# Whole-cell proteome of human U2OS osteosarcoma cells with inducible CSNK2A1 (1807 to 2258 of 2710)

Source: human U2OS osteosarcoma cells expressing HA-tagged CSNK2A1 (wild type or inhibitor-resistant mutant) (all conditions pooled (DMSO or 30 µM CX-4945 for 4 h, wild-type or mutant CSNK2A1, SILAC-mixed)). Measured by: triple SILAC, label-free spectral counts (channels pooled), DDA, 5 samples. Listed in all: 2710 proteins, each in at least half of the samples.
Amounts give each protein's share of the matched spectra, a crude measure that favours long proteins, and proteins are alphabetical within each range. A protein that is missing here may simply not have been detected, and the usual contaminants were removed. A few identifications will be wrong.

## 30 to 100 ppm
gene name,protein id,protein
AAAS,Q9NRG9,Aladin
AACS,Q86V21,Acetoacetyl-CoA synthetase
AAK1,Q2M2I8,AP2-associated protein kinase 1
AAMP,Q13685,Angio-associated migratory cell protein
AASDHPPT,Q9NRN7,L-aminoadipate-semialdehyde dehydrogenase-phosphopantetheinyl transferase
ABCF3,Q9NUQ8,ATP-binding cassette sub-family F member 3
ABI1,Q8IZP0,Abl interactor 1
ABRAXAS2,Q15018,BRISC complex subunit Abraxas 2
ACADS,P16219,"Short-chain specific acyl-CoA dehydrogenase, mitochondrial"
ACADSB,P45954,"Short/branched chain specific acyl-CoA dehydrogenase, mitochondrial"
ACOT9,Q9Y305,"Acyl-coenzyme A thioesterase 9, mitochondrial"
ACP1,P24666,Low molecular weight phosphotyrosine protein phosphatase
ACSL1,P33121,Long-chain-fatty-acid--CoA ligase 1
ADGRE5,P48960,Adhesion G protein-coupled receptor E5
ADPRS,Q9NX46,ADP-ribosylhydrolase ARH3
AFG2A,Q8NB90,ATPase family gene 2 protein homolog A
AGL,P35573,Glycogen debranching enzyme
AGO2,Q9UKV8,Protein argonaute-2
AHCTF1,Q8WYP5,Protein ELYS
AHCYL1,O43865,S-adenosylhomocysteine hydrolase-like protein 1
AIFM1,O95831,"Apoptosis-inducing factor 1, mitochondrial"
AK3,Q9UIJ7,"GTP:AMP phosphotransferase AK3, mitochondrial"
AK6,Q9Y3D8,Adenylate kinase isoenzyme 6
AKAP8,O43823,A-kinase anchor protein 8
AKIP1,Q9NQ31,A-kinase-interacting protein 1
ALKBH5,Q6P6C2,RNA demethylase ALKBH5
ANKHD1,Q8IWZ3,Ankyrin repeat and KH domain-containing protein 1
ANXA8/ANXA8L1,P13928,Annexin A8
AP3M1,Q9Y2T2,AP-3 complex subunit mu-1
APOOL,Q6UXV4,MICOS complex subunit MIC27
ARF6,P62330,ADP-ribosylation factor 6
ARK2N,Q96B23,Protein ARK2N
ARL3,P36405,ADP-ribosylation factor-like protein 3
ARL8B,Q9NVJ2,ADP-ribosylation factor-like protein 8B
ARMH3,Q5T2E6,Armadillo-like helical domain-containing protein 3
ARPC5,O15511,Actin-related protein 2/3 complex subunit 5
ARPC5L,Q9BPX5,Actin-related protein 2/3 complex subunit 5-like protein
ASAH1,Q13510,Acid ceramidase
ASF1B,Q9NVP2,Histone chaperone ASF1B
ASMTL,O95671,Probable bifunctional dTTP/UTP pyrophosphatase/methyltransferase protein
ATP2B1,P20020,Plasma membrane calcium-transporting ATPase 1
ATP6V0D1,P61421,V-type proton ATPase subunit d 1
ATP6V1C1,P21283,V-type proton ATPase subunit C 1
ATP6V1E1,P36543,V-type proton ATPase subunit E 1
ATXN2L,Q8WWM7,Ataxin-2-like protein
BAG3,O95817,BAG family molecular chaperone regulator 3
BAIAP2L1,Q9UHR4,BAR/IMD domain-containing adapter protein 2-like 1
BROX,Q5VW32,BRO1 domain-containing protein BROX
C11orf68,Q9H3H3,UPF0696 protein C11orf68
C1orf198,Q9H425,Uncharacterized protein C1orf198
C8orf82,Q6P1X6,UPF0598 protein C8orf82
CALB1/CALB2,P05937,Calbindin
CALM1/CALM2/CALM3,P0DP23,Calmodulin-1
CAP2,P40123,Adenylyl cyclase-associated protein 2
CAPG,P40121,Macrophage-capping protein
CARM1,Q86X55,Histone-arginine methyltransferase CARM1
CARMIL2,Q6F5E8,"Capping protein, Arp2/3 and myosin-I linker protein 2"
CBS,P35520,Cystathionine beta-synthase
CCND2,P30279,G1/S-specific cyclin-D2
CD2BP2,O95400,CD2 antigen cytoplasmic tail-binding protein 2
CD81,P60033,CD81 antigen
CDK11B/CDK11A,P21127,Cyclin-dependent kinase 11B
CDK6,Q00534,Cyclin-dependent kinase 6
CDO1,Q16878,Cysteine dioxygenase type 1
CEP97,Q8IW35,Centrosomal protein of 97 kDa
CFDP1,Q9UEE9,Craniofacial development protein 1
CHAMP1,Q96JM3,Chromosome alignment-maintaining phosphoprotein 1
CHCHD2P9/CHCHD2,Q5T1J5,"Putative coiled-coil-helix-coiled-coil-helix domain-containing protein CHCHD2P9, mitochondrial"
CHLSN,Q9BRJ6,Protein cholesin
CIAO1,O76071,Probable cytosolic iron-sulfur protein assembly protein CIAO1
CIAPIN1,Q6FI81,Anamorsin
CIRBP,Q14011,Cold-inducible RNA-binding protein
CISD1,Q9NZ45,CDGSH iron-sulfur domain-containing protein 1
CLIP2,Q9UDT6,CAP-Gly domain-containing linker protein 2
CNN1,P51911,Calponin-1
CNPY2,Q9Y2B0,Protein canopy homolog 2
COIL,P38432,Coilin
COMMD4,Q9H0A8,COMM domain-containing protein 4
COMMD8,Q9NX08,COMM domain-containing protein 8
COPG2,Q9UBF2,Coatomer subunit gamma-2
COPS2,P61201,COP9 signalosome complex subunit 2
COPS5,Q92905,COP9 signalosome complex subunit 5
COPS6,Q7L5N1,COP9 signalosome complex subunit 6
COPS7B,Q9H9Q2,COP9 signalosome complex subunit 7b
COQ9,O75208,"Ubiquinone biosynthesis protein COQ9, mitochondrial"
CPSF4,O95639,Cleavage and polyadenylation specificity factor subunit 4
CRABP2,P29373,Cellular retinoic acid-binding protein 2
CRELD2,Q6UXH1,Protein disulfide isomerase CRELD2
CRMP1,Q14194,Dihydropyrimidinase-related protein 1
CRYAB,P02511,Alpha-crystallin B chain
CRYBG3,Q68DQ2,Very large A-kinase anchor protein
CRYZL1,O95825,Quinone oxidoreductase-like protein 1
CSNK1A1/CSNK1A1L,P48729,Casein kinase I isoform alpha
CSPG4,Q6UVK1,Chondroitin sulfate proteoglycan 4
CSTF2/CSTF2T,P33240,Cleavage stimulation factor subunit 2
CTBP1,Q13363,C-terminal-binding protein 1
CTSA,P10619,Lysosomal protective protein
CUL2,Q13617,Cullin-2
CUL3,Q13618,Cullin-3
CWC27,Q6UX04,Spliceosome-associated protein CWC27 homolog
CYFIP2,Q96F07,Cytoplasmic FMR1-interacting protein 2
CZIB,Q9NWV4,CXXC motif containing zinc binding protein
DAD1,P61803,Dolichyl-diphosphooligosaccharide--protein glycosyltransferase subunit DAD1
DARS2,Q6PI48,"Aspartate--tRNA ligase, mitochondrial"
DBR1,Q9UK59,Lariat debranching enzyme
DCP1B,Q8IZD4,mRNA-decapping enzyme 1B
DCTD,P32321,Deoxycytidylate deaminase
DCTN4,Q9UJW0,Dynactin subunit 4
DDB2,Q92466,DNA damage-binding protein 2
DDX20,Q9UHI6,Probable ATP-dependent RNA helicase DDX20
DDX39A,O00148,ATP-dependent RNA helicase DDX39A
DDX50,Q9BQ39,ATP-dependent RNA helicase DDX50
DDX52,Q9Y2R4,Probable ATP-dependent RNA helicase DDX52
DDX56,Q9NY93,Probable ATP-dependent RNA helicase DDX56
DHCR24,Q15392,Delta(24)-sterol reductase
DHFR,P00374,Dihydrofolate reductase
DHX16,O60231,Pre-mRNA-splicing factor ATP-dependent RNA helicase DHX16
DHX36,Q9H2U1,ATP-dependent DNA/RNA helicase DHX36
DNAAF5,Q86Y56,Dynein axonemal assembly factor 5
DNAJA3,Q96EY1,"DnaJ homolog subfamily A member 3, mitochondrial"
DNAJB6/DNAJB2/DNAJB8,O75190,DnaJ homolog subfamily B member 6
DNM1,Q05193,Dynamin-1
DSCC1,Q9BVC3,Sister chromatid cohesion protein DCC1
DST,Q03001,Dystonin
DTD1,Q8TEA8,D-aminoacyl-tRNA deacylase 1
DTX3L,Q8TDB6,E3 ubiquitin-protein ligase DTX3L
ECHDC1,Q9NTX5,Ethylmalonyl-CoA decarboxylase
EEA1,Q15075,Early endosome antigen 1
EED,O75530,Polycomb protein EED
EEF1E1,O43324,Eukaryotic translation elongation factor 1 epsilon-1
ELAC2,Q9BQ52,Zinc phosphodiesterase ELAC protein 2
ELOB,Q15370,Elongin-B
EMSY,Q7Z589,BRCA2-interacting transcriptional repressor EMSY
ENAH,Q8N8S7,Protein enabled homolog
EP300,Q09472,Histone acetyltransferase p300
ERAP1,Q9NZ08,Endoplasmic reticulum aminopeptidase 1
ERC1,Q8IUD2,ELKS/Rab6-interacting/CAST family member 1
ERH,P84090,Enhancer of rudimentary homolog
ETNK1,Q9HBU6,Ethanolamine kinase 1
EXOSC3,Q9NQT5,Exosome complex component RRP40
EYA3,Q99504,Protein phosphatase EYA3
FBXL18,Q96ME1,F-box/LRR-repeat protein 18
FKBP15,Q5T1M5,FK506-binding protein 15
FNBP1L,Q5T0N5,Formin-binding protein 1-like
FNBP4,Q8N3X1,Formin-binding protein 4
FNTA,P49354,Protein farnesyltransferase/geranylgeranyltransferase type-1 subunit alpha
GABARAPL2,P60520,Gamma-aminobutyric acid receptor-associated protein-like 2
GAMT,Q14353,Guanidinoacetate N-methyltransferase
GATD3,P0DPI2,"Glutamine amidotransferase-like class 1 domain-containing protein 3, mitochondrial"
GCA,P28676,Grancalcin
GINS1,Q14691,DNA replication complex GINS protein PSF1
GINS3,Q9BRX5,DNA replication complex GINS protein PSF3
GLG1,Q92896,Golgi apparatus protein 1
GLMN,Q92990,Glomulin
GMFB,P60983,Glia maturation factor beta
GNA14/GNA11,O95837,Guanine nucleotide-binding protein subunit alpha-14
GOLT1B,Q9Y3E0,Vesicle transport protein GOT1B
GPRC5A,Q8NFJ5,Retinoic acid-induced protein 3
GRB2,P62993,Growth factor receptor-bound protein 2
GRPEL2,Q8TAA5,"GrpE protein homolog 2, mitochondrial"
GSTK1,Q9Y2Q3,Glutathione S-transferase kappa 1
GTF2B,Q00403,Transcription initiation factor IIB
GTF3C4,Q9UKN8,General transcription factor 3C polypeptide 4
GXYLT1,Q4G148,Glucoside xylosyltransferase 1
GYG1,P46976,Glycogenin-1
GYS1,P13807,"Glycogen [starch] synthase, muscle"
HAGH,Q16775,"Hydroxyacylglutathione hydrolase, mitochondrial"
HCCS,P53701,Holocytochrome c-type synthase
HDGFL2,Q7Z4V5,Hepatoma-derived growth factor-related protein 2
HDHD2,Q9H0R4,Haloacid dehalogenase-like hydrolase domain-containing protein 2
HEATR6,Q6AI08,HEAT repeat-containing protein 6
HGS,O14964,Hepatocyte growth factor-regulated tyrosine kinase substrate
HIBCH,Q6NVY1,"3-hydroxyisobutyryl-CoA hydrolase, mitochondrial"
HMGN1,P05114,Non-histone chromosomal protein HMG-14
HSF1,Q00613,Heat shock factor protein 1
HSPA14,Q0VDF9,Heat shock 70 kDa protein 14
IDH3G,P51553,"Isocitrate dehydrogenase [NAD] subunit gamma, mitochondrial"
IK,Q13123,Protein Red
IKBIP,Q70UQ0,Inhibitor of nuclear factor kappa-B kinase-interacting protein
ILKAP,Q9H0C8,Integrin-linked kinase-associated serine/threonine phosphatase 2C
INTS7,Q9NVH2,Integrator complex subunit 7
IRGQ,Q8WZA9,Immunity-related GTPase family Q protein
ISOC2,Q96AB3,Isochorismatase domain-containing protein 2
ITGA6,P23229,Integrin alpha-6
JMJD6,Q6NYC1,Bifunctional arginine demethylase and lysyl-hydroxylase JMJD6
KAT7/KAT8,O95251,Histone acetyltransferase KAT7
KPNA1,P52294,Importin subunit alpha-5
KRI1,Q8N9T8,Protein KRI1 homolog
L2HGDH,Q9H9P8,"L-2-hydroxyglutarate dehydrogenase, mitochondrial"
LAMP1,P11279,Lysosome-associated membrane glycoprotein 1
LRRC47,Q8N1G4,Leucine-rich repeat-containing protein 47
LSM14B,Q9BX40,Protein LSM14 homolog B
MACF1,Q9UPN3,"Microtubule-actin cross-linking factor 1, isoforms 1/2/3/4/5"
MAP7D1,Q3KQU3,MAP7 domain-containing protein 1
MDK,P21741,Midkine
MED1,Q15648,Mediator of RNA polymerase II transcription subunit 1
METAP2,P50579,Methionine aminopeptidase 2
MIA2/CTAGE1,Q96PC5,Melanoma inhibitory activity protein 2
MLF2,Q15773,Myeloid leukemia factor 2
MOB1B/MOB1A,Q7L9L4,MOB kinase activator 1B
MPRIP,Q6WCQ1,Myosin phosphatase Rho-interacting protein
MRPL12,P52815,Large ribosomal subunit protein bL12m
MRPL19,P49406,Large ribosomal subunit protein bL19m
MRPL24,Q96A35,Large ribosomal subunit protein uL24m
MRPL28,Q13084,Large ribosomal subunit protein bL28m
MRPL37,Q9BZE1,Large ribosomal subunit protein mL37
MRPS25,P82663,Small ribosomal subunit protein mS25
MRPS27,Q92552,Small ribosomal subunit protein mS27
MRPS9,P82933,Small ribosomal subunit protein uS9m
MTX1,Q13505,Metaxin-1
MUC19,Q7Z5P9,Mucin-19
MVD,P53602,Diphosphomevalonate decarboxylase
MYOF,Q9NZM1,Myoferlin
N4BP3,O15049,NEDD4-binding protein 3
NAA25,Q14CX7,"N-alpha-acetyltransferase 25, NatB auxiliary subunit"
NAE1,Q13564,NEDD8-activating enzyme E1 regulatory subunit
NCLN,Q969V3,BOS complex subunit NCLN
NCOR1,O75376,Nuclear receptor corepressor 1
NCOR2,Q9Y618,Nuclear receptor corepressor 2
NDC80,O14777,Kinetochore protein NDC80 homolog
NDUFA13,Q9P0J0,NADH dehydrogenase [ubiquinone] 1 alpha subcomplex subunit 13
NDUFB6,O95139,NADH dehydrogenase [ubiquinone] 1 beta subcomplex subunit 6
NDUFS2,O75306,"NADH dehydrogenase [ubiquinone] iron-sulfur protein 2, mitochondrial"
NELFCD,Q8IXH7,Negative elongation factor C/D
NF2,P35240,Merlin
NFKB1,P19838,Nuclear factor NF-kappa-B p105 subunit
NFU1,Q9UMS0,"NFU1 iron-sulfur cluster scaffold homolog, mitochondrial"
NFYA,P23511,Nuclear transcription factor Y subunit alpha
NIBAN2,Q96TA1,Protein Niban 2
NIPSNAP2,O75323,Protein NipSnap homolog 2
NOC2L,Q9Y3T9,Nucleolar complex protein 2 homolog
NOC4L,Q9BVI4,Nucleolar complex protein 4 homolog
NOP14,P78316,Nucleolar protein 14
NOP9,Q86U38,Nucleolar protein 9
NSDHL,Q15738,"Sterol-4-alpha-carboxylate 3-dehydrogenase, decarboxylating"
NSUN5,Q96P11,28S rRNA (cytosine-C(5))-methyltransferase
NTM,Q9P121,Neurotrimin
NTPCR,Q9BSD7,Cancer-related nucleoside-triphosphatase
NUDT4B/NUDT10/NUDT11/…,A0A024RBG1,Diphosphoinositol polyphosphate phosphohydrolase NUDT4B
NUP107,P57740,Nuclear pore complex protein Nup107
NUP160,Q12769,Nuclear pore complex protein Nup160
NUP188,Q5SRE5,Nucleoporin NUP188
NUP43,Q8NFH3,Nucleoporin Nup43
NUP58,Q9BVL2,Nucleoporin p58/p45
OSBPL10,Q9BXB5,Oxysterol-binding protein-related protein 10
OSGEP,Q9NPF4,tRNA N6-adenosine threonylcarbamoyltransferase
OXCT1/OXCT2,P55809,"Succinyl-CoA:3-ketoacid coenzyme A transferase 1, mitochondrial"
P3H1,Q32P28,Prolyl 3-hydroxylase 1
P4HA1,P13674,Prolyl 4-hydroxylase subunit alpha-1
P4HA2,O15460,Prolyl 4-hydroxylase subunit alpha-2
PABPN1,Q86U42,Polyadenylate-binding protein 2
PAGE2B/PAGE2,Q5JRK9,Putative G antigen family E member 3
PAK1,Q13153,Serine/threonine-protein kinase PAK 1
PANX1,Q96RD7,Pannexin-1
PARP10,Q53GL7,Protein mono-ADP-ribosyltransferase PARP10
PAWR,Q96IZ0,PRKC apoptosis WT1 regulator protein
PAXX,Q9BUH6,Protein PAXX
PDE12,Q6L8Q7,"2',5'-phosphodiesterase 12"
PDHX,O00330,"Pyruvate dehydrogenase protein X component, mitochondrial"
PDLIM2,Q96JY6,PDZ and LIM domain protein 2
PDP1,Q9P0J1,"[Pyruvate dehydrogenase [acetyl-transferring]]-phosphatase 1, mitochondrial"
PEX14,O75381,Peroxisomal membrane protein PEX14
PGLS,O95336,6-phosphogluconolactonase
PGM3,O95394,Phosphoacetylglucosamine mutase
PGP,A6NDG6,Glycerol-3-phosphate phosphatase
PHAX,Q9H814,Phosphorylated adapter RNA export protein
PHKB,Q93100,Phosphorylase b kinase regulatory subunit beta
PIGS,Q96S52,GPI-anchor transamidase component PIGS
PIGT,Q969N2,GPI-anchor transamidase component PIGT
PIP4K2A,P48426,Phosphatidylinositol 5-phosphate 4-kinase type-2 alpha
PIP4K2C,Q8TBX8,Phosphatidylinositol 5-phosphate 4-kinase type-2 gamma
PITRM1,Q5JRX3,"Presequence protease, mitochondrial"
PLCG1,P19174,"1-phosphatidylinositol 4,5-bisphosphate phosphodiesterase gamma-1"
PLEKHA5,Q9HAU0,Pleckstrin homology domain-containing family A member 5
PML,P29590,Protein PML
PMVK,Q15126,Phosphomevalonate kinase
PNMA2,Q9UL42,Paraneoplastic antigen Ma2
POFUT1,Q9H488,GDP-fucose protein O-fucosyltransferase 1
POLD2,P49005,DNA polymerase delta subunit 2
POLD3,Q15054,DNA polymerase delta subunit 3
POLDIP2,Q9Y2S7,Polymerase delta-interacting protein 2
POLR2E,P19388,"DNA-directed RNA polymerases I, II, and III subunit RPABC1"
POLR2G,P62487,DNA-directed RNA polymerase II subunit RPB7
PON2,Q15165,Serum paraoxonase/arylesterase 2
PPID,Q08752,Peptidyl-prolyl cis-trans isomerase D
PPIL3,Q9H2H8,Peptidyl-prolyl cis-trans isomerase-like 3
PPOX,P50336,Protoporphyrinogen oxidase
PPP1CB,P62140,Serine/threonine-protein phosphatase PP1-beta catalytic subunit
PPP1CC,P36873,Serine/threonine-protein phosphatase PP1-gamma catalytic subunit
PPP2R5E,Q16537,Serine/threonine-protein phosphatase 2A 56 kDa regulatory subunit epsilon isoform
PPP4R1,Q8TF05,Serine/threonine-protein phosphatase 4 regulatory subunit 1
PPWD1,Q96BP3,Peptidylprolyl isomerase domain and WD repeat-containing protein 1
PRIM1,P49642,DNA primase small subunit
PRIM2,P49643,DNA primase large subunit
PRKACA,P17612,cAMP-dependent protein kinase catalytic subunit alpha
PRKAR2B,P31323,cAMP-dependent protein kinase type II-beta regulatory subunit
PRNP,P04156,Major prion protein
PROCR,Q9UNN8,Endothelial protein C receptor
PRP4K,Q13523,Serine/threonine-protein kinase PRP4 homolog
PRPF3,O43395,U4/U6 small nuclear ribonucleoprotein Prp3
PRPF31,Q8WWY3,U4/U6 small nuclear ribonucleoprotein Prp31
PRPSAP1,Q14558,Phosphoribosyl pyrophosphate synthase-associated protein 1
PRR14L,Q5THK1,Protein PRR14L
PSAP,P07602,Prosaposin
PSMB8,P28062,Proteasome subunit beta type-8
PSMB9,P28065,Proteasome subunit beta type-9
PTP4A2/PTP4A1,Q12974,Protein tyrosine phosphatase type IVA 2
PTPN2,P17706,Tyrosine-protein phosphatase non-receptor type 2
PTPRF,P10586,Receptor-type tyrosine-protein phosphatase F
PVR,P15151,Poliovirus receptor
PYCR2,Q96C36,Pyrroline-5-carboxylate reductase 2
QPRT,Q15274,Nicotinate-nucleotide pyrophosphorylase [carboxylating]
QTRT2,Q9H974,Queuine tRNA-ribosyltransferase accessory subunit 2
RAB1A,P62820,Ras-related protein Rab-1A
RAB3GAP1,Q15042,Rab3 GTPase-activating protein catalytic subunit
RAE1,P78406,mRNA export factor RAE1
RANBP1,P43487,Ran-specific GTPase-activating protein
RASA4B/RASA4,C9J798,Ras GTPase-activating protein 4B
RBM12,Q9NTZ6,RNA-binding protein 12
RBM26,Q5T8P6,RNA-binding protein 26
RBMS2,Q15434,"RNA-binding motif, single-stranded-interacting protein 2"
RCOR3/RCOR1,Q9P2K3,REST corepressor 3
RER1,O15258,Protein RER1
RETREG3,Q86VR2,Reticulophagy regulator 3
RHOT2,Q8IXI1,Mitochondrial Rho GTPase 2
RNF40,O75150,E3 ubiquitin-protein ligase BRE1B
RO60,P10155,RNA-binding protein RO60
RPIA,P49247,Ribose-5-phosphate isomerase
RPL22L1,Q6P5R6,Ribosomal protein eL22-like
RPP30,P78346,Ribonuclease P protein subunit p30
RPRD1B,Q9NQG5,Regulation of nuclear pre-mRNA domain-containing protein 1B
RTF1,Q92541,RNA polymerase-associated protein RTF1 homolog
RTF2,Q9BY42,Replication termination factor 2
S100A10,P60903,Protein S100-A10
SAAL1,Q96ER3,Protein SAAL1
SAMM50,Q9Y512,Sorting and assembly machinery component 50 homolog
SBDS,Q9Y3A5,Ribosome maturation protein SBDS
SCAMP3,O14828,Secretory carrier-associated membrane protein 3
SCRN2,Q96FV2,Secernin-2
SDC4,P31431,Syndecan-4
SDHB,P21912,"Succinate dehydrogenase [ubiquinone] iron-sulfur subunit, mitochondrial"
SEC11A,P67812,Signal peptidase complex catalytic subunit SEC11A
SEC16A,O15027,Protein transport protein Sec16A
SEC61B,P60468,Protein transport protein Sec61 subunit beta
SEC61G,P60059,Protein transport protein Sec61 subunit gamma
SEPTIN8,Q92599,Septin-8
SERPINB1,P30740,Leukocyte elastase inhibitor
SGPL1,O95470,Sphingosine-1-phosphate lyase 1
SH3GLB2,Q9NR46,Endophilin-B2
SKP1,P63208,S-phase kinase-associated protein 1
SLC1A4,P43007,Neutral amino acid transporter A
SLC25A11,Q02978,Mitochondrial 2-oxoglutarate/malate carrier protein
SLC25A12,O75746,"Electrogenic aspartate/glutamate antiporter SLC25A12, mitochondrial"
SLC29A1,Q99808,Equilibrative nucleoside transporter 1
SLC2A3/SLC2A14,P11169,"Solute carrier family 2, facilitated glucose transporter member 3"
SLC4A1AP,Q9BWU0,Kanadaptin
SLTM,Q9NWH9,SAFB-like transcription modulator
SMARCA4,P51532,SWI/SNF-related matrix-associated actin-dependent regulator of chromatin subfamily A member 4
SMARCB1,Q12824,SWI/SNF-related matrix-associated actin-dependent regulator of chromatin subfamily B member 1
SMG9,Q9H0W8,Nonsense-mediated mRNA decay factor SMG9
SMNDC1,O75940,Survival of motor neuron-related-splicing factor 30
SMYD5,Q6GMV2,Protein-lysine N-trimethyltransferase SMYD5
SNX9,Q9Y5X1,Sorting nexin-9
SPART,Q8N0X7,Spartin
SPATS2,Q86XZ4,Spermatogenesis-associated serine-rich protein 2
SPATS2L,Q9NUQ6,SPATS2-like protein
SPC25,Q9HBM1,Kinetochore protein Spc25
SPCS2,Q15005,Signal peptidase complex subunit 2
SPCS3,P61009,Signal peptidase complex subunit 3
SQSTM1,Q13501,Sequestosome-1
SRPK1,Q96SB4,SRSF protein kinase 1
SRR,Q9GZT4,Serine racemase
STAM2,O75886,Signal transducing adapter molecule 2
STAT2,P52630,Signal transducer and activator of transcription 2
STIM1,Q13586,Stromal interaction molecule 1
STK10,O94804,Serine/threonine-protein kinase 10
STRBP,Q96SI9,Spermatid perinuclear RNA-binding protein
STRN,O43815,Striatin
STUB1,Q9UNE7,E3 ubiquitin-protein ligase CHIP
STXBP2,Q15833,Syntaxin-binding protein 2
SUCLA2,Q9P2R7,"Succinate--CoA ligase [ADP-forming] subunit beta, mitochondrial"
SYNJ2BP,P57105,Synaptojanin-2-binding protein
TACC3,Q9Y6A5,Transforming acidic coiled-coil-containing protein 3
TBL1Y/TBL1XR1,Q9BQ87,F-box-like/WD repeat-containing protein TBL1Y
TBPL1,P62380,TATA box-binding protein-like 1
TCAF1,Q9Y4C2,TRPM8 channel-associated factor 1
TCP11L1,Q9NUJ3,T-complex protein 11-like protein 1
TGFB1,P01137,Transforming growth factor beta-1 proprotein
THOC3,Q96J01,THO complex subunit 3
TIMM23/TIMM23B,O14925,Mitochondrial import inner membrane translocase subunit Tim23
TMED1,Q13445,Transmembrane emp24 domain-containing protein 1
TMEM214,Q6NUQ4,Transmembrane protein 214
TMEM43,Q9BTV4,Transmembrane protein 43
TOLLIP,Q9H0E2,Toll-interacting protein
TOR1AIP2,Q8NFQ8,Torsin-1A-interacting protein 2
TRIP6,Q15654,Thyroid receptor-interacting protein 6
TRMT1L,Q7Z2T5,tRNA (guanine(27)-N(2))-dimethyltransferase
TRMT61A,Q96FX7,tRNA (adenine(58)-N(1))-methyltransferase catalytic subunit TRMT61A
TRNT1,Q96Q11,"CCA tRNA nucleotidyltransferase 1, mitochondrial"
TSG101,Q99816,Tumor susceptibility gene 101 protein
TSR1,Q2NL82,Pre-rRNA-processing protein TSR1 homolog
TTC1,Q99614,Tetratricopeptide repeat protein 1
TTI1,O43156,TELO2-interacting protein 1 homolog
TTN,Q8WZ42,Titin
TUBB4A,P04350,Tubulin beta-4A chain
TXLNA,P40222,Alpha-taxilin
UBR5,O95071,E3 ubiquitin-protein ligase UBR5
UBXN4,Q92575,UBX domain-containing protein 4
UFM1,P61960,Ubiquitin-fold modifier 1
UNC119B,A6NIH7,Protein unc-119 homolog B
UNC93B1,Q9H1C4,Protein unc-93 homolog B1
UPP1,Q16831,Uridine phosphorylase 1
URB1,O60287,Nucleolar pre-ribosomal-associated protein 1
USP10,Q14694,Ubiquitin carboxyl-terminal hydrolase 10
USP19,O94966,Ubiquitin carboxyl-terminal hydrolase 19
USP34,Q70CQ2,Ubiquitin carboxyl-terminal hydrolase 34
USP9X,Q93008,Ubiquitin carboxyl-terminal hydrolase 9X
UTP18,Q9Y5J1,U3 small nucleolar RNA-associated protein 18 homolog
UTP20,O75691,Small subunit processome component 20 homolog
UTP25,Q68CQ4,U3 small nucleolar RNA-associated protein 25 homolog
UTP6,Q9NYH9,U3 small nucleolar RNA-associated protein 6 homolog
VAC14,Q08AM6,Protein VAC14 homolog
VAMP2/VAMP3,P63027,Vesicle-associated membrane protein 2
VASP,P50552,Vasodilator-stimulated phosphoprotein
VAT1L,Q9HCJ6,Synaptic vesicle membrane protein VAT-1 homolog-like
VCPIP1,Q96JH7,Deubiquitinating protein VCPIP1
VKORC1L1,Q8N0U8,Vitamin K epoxide reductase complex subunit 1-like protein 1
VPS29,Q9UBQ0,Vacuolar protein sorting-associated protein 29
VPS37B,Q9H9H4,Vacuolar protein sorting-associated protein 37B
VPS4B,O75351,Vacuolar protein sorting-associated protein 4B
WAC,Q9BTA9,WW domain-containing adapter protein with coiled-coil
WASF3/WASF2,Q9UPY6,Actin-binding protein WASF3
WASHC1/WASH4P/WASH3P/…,A8K0Z3,WASH complex subunit 1
WASHC2A/WASHC2C,Q641Q2,WASH complex subunit 2A
WASL,O00401,Actin nucleation-promoting factor WASL
WDR5,P61964,WD repeat-containing protein 5
WDR74,Q6RFH5,WD repeat-containing protein 74
XRCC1,P18887,DNA repair protein XRCC1
YAP1,P46937,Transcriptional coactivator YAP1
YLPM1,P49750,YLP motif-containing protein 1
ZC3H18,Q86VM9,Zinc finger CCCH domain-containing protein 18
ZC3HAV1,Q7Z2W4,Zinc finger CCCH-type antiviral protein 1
ZC3HAV1L,Q96H79,Zinc finger CCCH-type antiviral protein 1-like
ZCCHC8,Q6NZY4,Zinc finger CCHC domain-containing protein 8
ZFP36L1,Q07352,mRNA decay activator protein ZFP36L1
ZNF362/ZNF384,Q5T0B9,Zinc finger protein 362
ZNF512,Q96ME7,Zinc finger protein 512
ZNF598,Q86UK7,E3 ubiquitin-protein ligase ZNF598
ZNF622,Q969S3,Cytoplasmic 60S subunit biogenesis factor ZNF622
ZNF638,Q14966,Zinc finger protein 638
ZPR1,O75312,Zinc finger protein ZPR1
ZWILCH,Q9H900,Protein zwilch homolog